Aedes aegypti 5579929 (Uncharacterized protein) [Q174T2]

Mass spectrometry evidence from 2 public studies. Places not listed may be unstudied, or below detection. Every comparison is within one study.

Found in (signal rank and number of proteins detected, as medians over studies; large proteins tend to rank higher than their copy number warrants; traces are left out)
* testis (Aedes aegypti with Wolbachia pipientis); no. 1100 of 2400 (1 study)
* midgut; no. 1700 of 2900 (1 study)

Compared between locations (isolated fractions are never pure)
* early embryo vs testis, in Aedes aegypti: quantified only in testis (n=3)